**TM9SF2 (Transmembrane 9 superfamily member), Drosophila melanogaster**

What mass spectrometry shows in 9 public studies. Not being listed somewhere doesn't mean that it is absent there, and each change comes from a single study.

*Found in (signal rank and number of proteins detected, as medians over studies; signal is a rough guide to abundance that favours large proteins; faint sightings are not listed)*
midgut; no. 1200 of 1900 (2 studies, 910 to 1500)
testis; no. 2200 of 5700 (1 study)
prepupa; no. 2700 of 6900 (1 study)
S2R+ cells; no. 2200 of 4200 (1 study)
head; no. 2600 of 5300 (3 studies, 2000 to 3000)
larva; no. 2700 of 5000 (1 study)

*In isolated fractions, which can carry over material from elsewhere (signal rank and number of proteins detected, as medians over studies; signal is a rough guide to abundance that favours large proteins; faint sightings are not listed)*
Kc167 cells, nucleus; no. 940 of 3600 (1 study)

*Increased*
0 h RPF vs -4 h RPF [midguts of w1118 Drosophila melanogaster animals]: 1.5× (n=4)